## A0A287LY46 (Uncharacterized protein) in Hordeum vulgare

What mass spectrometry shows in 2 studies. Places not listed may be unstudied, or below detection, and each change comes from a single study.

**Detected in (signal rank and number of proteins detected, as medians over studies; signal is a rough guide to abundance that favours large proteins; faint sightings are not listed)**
- root	#470 of 1900 (1 study)
- shoot	#590 of 1800 (1 study)
- root tip	#2500 of 3900 (1 study)